**Arabidopsis thaliana AERO2 Endoplasmic reticulum oxidoreductin-2 [Q7X9I4]**

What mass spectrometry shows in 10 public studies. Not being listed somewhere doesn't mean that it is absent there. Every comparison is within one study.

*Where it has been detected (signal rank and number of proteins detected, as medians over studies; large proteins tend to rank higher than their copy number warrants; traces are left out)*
cultured cells [no. 1200 of 3500 (3 studies, 320 to 4500)]
mature pollen [no. 2300 of 3700 (1 study)]
cell suspension culture [no. 3400 of 4800 (1 study)]
seed [no. 4300 of 7800 (1 study)]
seedling [no. 4600 of 6800 (1 study)]
root [no. 4900 of 7600 (3 studies, 3700 to 5300)]